GSN (Gelsolin), Macaca fascicularis

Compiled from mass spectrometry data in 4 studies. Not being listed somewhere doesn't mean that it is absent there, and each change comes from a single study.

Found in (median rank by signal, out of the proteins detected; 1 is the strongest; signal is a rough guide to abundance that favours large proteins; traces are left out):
- spinal cord [#59 of 5200 (1 study)]
- cerebral cortex [#280 of 5300 (1 study)]
- sperm [#550 of 1500 (1 study)]
- liver [#1600 of 4300 (1 study)]

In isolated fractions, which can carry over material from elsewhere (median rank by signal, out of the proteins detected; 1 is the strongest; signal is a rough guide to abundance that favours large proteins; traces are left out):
- cerebral cortex, synaptosomes [#1500 of 7900 (1 study)]